**Metabolites detected in serum from healthy adult humans by HILIC LC-MS**

Serum from healthy adults, who served as controls in a study of Crohn disease, was extracted with a methanol–acetonitrile–water mix and analysed by hydrophilic interaction chromatography coupled to high-resolution mass spectrometry in both ionisation polarities. Donors were of both sexes. The panel targets mainly small polar metabolites and free fatty acids, with a few intact lipids such as sphingomyelin.

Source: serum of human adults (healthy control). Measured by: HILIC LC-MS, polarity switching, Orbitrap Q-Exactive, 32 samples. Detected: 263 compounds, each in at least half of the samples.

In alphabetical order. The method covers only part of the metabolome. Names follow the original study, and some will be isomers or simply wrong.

1-Aminocyclopropanecarboxylic acid; 1-Methyladenosine; 10-Hydroxy-2-decenoic acid; 10-Hydroxydecanoic acid: found in 31 of 32; 12-Hydroxydodecanoic acid: found in 28 of 32; 14-Methylhexadecanoic acid; 2,3-Dihydroxybenzoic acid: found in 28 of 32; 2,6-Dihydroxypyridine: found in 16 of 32; 2-Aminoisobutyric acid; 2-Hydroxyglutaric acid or Citramalic acid; 2-Hydroxyhexadecanoic acid; 2-Hydroxyisocaproic acid; 2-Hydroxypyridine: found in 27 of 32; 2-Oxoadipic acid; 2-Oxoglutaric acid; 2-Phosphoglyceric acid: found in 16 of 32; 3,4-Dihydroxymandelic acid: found in 29 of 32; 3-(2-Hydroxyphenyl)propanoic acid: found in 31 of 32; 3-Dehydroshikimic acid: found in 16 of 32; 3-Hydroxy-3-methylglutaric acid; 3-Hydroxybenzaldehyde; 3-Hydroxybutyric acid; 3-Hydroxyoctanoic acid; 3-Hydroxyvaleric acid; 3-Methoxytyrosine: found in 25 of 32; 3-Methyl-2-oxindole: found in 18 of 32; 3-Methyl-2-oxovaleric acid; 3-Methylglutaconic acid.
3-Methylhistidine; 3-Ureidopropionic acid: found in 31 of 32; 4-Acetamidobutanoic acid; 4-Guanidinobutanoic acid: found in 31 of 32; 4-Hydroxybenzaldehyde; 4-Hydroxybenzoic acid: found in 31 of 32; 4-Hydroxyphenylglycine: found in 17 of 32; 4-Hydroxyphenylpyruvic acid; 4-Pyridoxic acid: found in 20 of 32; 5,6-Dimethylbenzimidazole; 5-Aminolevulinic acid: found in 31 of 32; 5-Aminopentanoic acid; 5-Hydroxylysine; 5-Hydroxymethyluracil: found in 24 of 32; 6-Hydroxynicotinic acid: found in 31 of 32; 9-Decenoic acid; Acetaminophen: found in 29 of 32; Acetoacetic acid; Acetyllysine; Adenine; Adenosine; Adipic acid; Alanine; Allothreonine; alpha-Tocopherol; Aminoadipic acid; Aniline-2-sulfonic acid: found in 31 of 32; Arachidic acid: found in 30 of 32.
Arachidonic acid; Arginine; Asparagine; Aspartic acid; Azelaic acid: found in 22 of 32; Benzylamine: found in 27 of 32; beta-Alanine; Betaine; Biotin; Butyric acid; Caffeine; CAR 12:0; CAR 14:0: found in 24 of 32; CAR 16:0; CAR 2:0; CAR 3:0; CAR 4:0; CAR 6:0; CAR 8:0; Carnitine; CDP: found in 28 of 32; Choline; cis-4-Hydroxy-D-proline; cis-Aconitic acid: found in 24 of 32; Citraconic acid; Citric acid; Citrulline; Creatine.
Creatinine; Crotonic acid; Cysteic acid; Cysteine; Cystine; Cytosine: found in 20 of 32; dAMP: found in 24 of 32; Decanoic acid; Dehydroascorbic acid: found in 30 of 32; delta-Valerolactone; Deoxycarnitine; Deoxycholic acid; Deoxycytidine: found in 17 of 32; Deoxyribose; Dihydroorotic acid: found in 30 of 32; Dimethylarginine; Dimethylglycine; Docosahexaenoic acid; Dopamine; EPA: found in 30 of 32; FA 12:1; FA 13:0; FA 18:3; FA 19:1: found in 27 of 32; FA 20:1; FA 20:3; FA 22:4: found in 31 of 32; FA 22:5.
FA 9:0; Fructose; Fumaric acid; GABA; Galactosamine; Galacturonic acid; Glucosamine; Glucosaminic acid: found in 31 of 32; Glucose; Glutamic acid; Glutamine; Glutaric acid; Glutarylcarnitine; Glyceric acid; Glycerol; Glycerophosphocholine; Glycine; Glycochenodeoxycholic acid: found in 21 of 32; Glycolic acid; Guanidinosuccinic acid; Guanidoacetic acid; Guanine; Guanosine: found in 31 of 32; Gulonolactone; Heptanoic acid; Hexanoic acid; Hippuric acid: found in 26 of 32; Histidine.
Homocysteine; Homoserine; Hypotaurine; Hypoxanthine; Imidazoleacetic acid: found in 31 of 32; Indole-3-acetamide; Indole-3-acetic acid: found in 31 of 32; Indoxyl sulfate; Inosine; Isoleucine; Itaconic acid; Kynurenine; Lauric acid; Leucine; Linoleic acid; Lysine; Maleamic acid; Maleic acid: found in 31 of 32; Malic acid; Malonic acid; Mannitol; Mannosamine; Melatonin: found in 21 of 32; Mesaconic acid; Mesoxalic acid: found in 18 of 32; Methionine; Methyl 4-aminobutyrate; Methyl vanillate: found in 17 of 32.
Methylarginine; Methylglutaric acid; Methyllysine; Methylmalonic acid; Methylthioadenosine; MG 14:0: found in 22 of 32; Monoethyl malonate; myo-Inositol; Myristic acid; Myristoleic acid; N-Acetylalanine; N-Acetylasparagine; N-Acetylaspartic acid: found in 30 of 32; N-Acetylglucosamine; N-Acetylglucosaminylamine; N-Acetylglutamine; N-Acetylglycine; N-Acetylleucine: found in 25 of 32; N-Acetylneuraminic acid; N-Acetylputrescine; N-Acetylserine: found in 24 of 32; N-Acetyltryptophan; N-alpha-Acetyllysine: found in 30 of 32; N-Formylglycine; N-Formylmethionine: found in 21 of 32; N-Methylglutamic acid: found in 26 of 32; N-Methyltryptamine; N6-Isopentenyladenine.
Nicotinamide; Nicotinamide N-oxide; Nicotine: found in 29 of 32; Nicotinic acid; Normetanephrine; O-Acetylserine: found in 29 of 32; Octanoic acid; Octopamine; Oleic acid; Ornithine; Orotic acid: found in 24 of 32; Oxalic acid; Oxypurinol; Palmitic acid; Palmitoleic acid; Paraxanthine: found in 28 of 32; Pentadecanoic acid; Phenylalanine; Phenylpyruvic acid: found in 23 of 32; Picolinic acid: found in 28 of 32; Pimelic acid: found in 20 of 32; Pipecolic acid; Proline; Pyridoxal: found in 29 of 32; Pyridoxine; Pyroglutamic acid; Pyruvic acid; Quinic acid: found in 22 of 32.
Rhamnose; Riboflavin: found in 16 of 32; Ribose; Ricinoleic acid; SAICAR; Salicylic acid: found in 28 of 32; Salsolinol: found in 27 of 32; Sarcosine; Serine; Serotonin; SM; Stachydrine; Stearic acid; Suberic acid: found in 27 of 32; Succinic acid; Sucrose: found in 22 of 32; Taurine; Taurolithocholic acid: found in 18 of 32; Theophylline; Threitol: found in 28 of 32; Threonine; trans,trans-Muconic acid; trans-4-Hydroxyproline; Trehalose: found in 23 of 32; Trigonelline; Trimethyllysine; Tryptamine; Tryptophan.
Tyramine: found in 23 of 32; Tyrosine; Undecanoic acid: found in 28 of 32; Uric acid; Uridine; Urocanic acid; Valeric acid; Valine; Xanthine: found in 30 of 32; Xylitol; Xylose.

The panel covers amino acids and their acetylated and methylated forms, acylcarnitines, free fatty acids, TCA cycle intermediates, sugars, nucleosides and bile acids, as expected for serum. Dietary and lifestyle compounds such as caffeine, paraxanthine, theophylline, nicotine, trigonelline, stachydrine and acetaminophen appear, reflecting what donors consumed. Because the list is not ranked by amount, it shows which compounds were detected, not which are most abundant.